**Zea mays ZEAMMB73_Zm00001d042727, Fructose-16-bisphosphatase cytosolic**

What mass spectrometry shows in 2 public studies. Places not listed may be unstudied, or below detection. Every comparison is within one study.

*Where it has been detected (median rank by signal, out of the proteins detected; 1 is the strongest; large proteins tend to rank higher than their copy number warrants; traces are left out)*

leaf [rank 300 of 1700 (1 study)]

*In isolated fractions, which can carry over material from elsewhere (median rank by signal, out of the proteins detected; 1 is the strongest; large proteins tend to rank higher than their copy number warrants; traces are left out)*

leaf, depleted of abundant proteins [rank 190 of 2100 (1 study)]

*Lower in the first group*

drought (10 days) vs well-watered, in inbred B73 [RuBisCO-depleted leaf extracts of maize inbred B73]: 2.5x (n=3)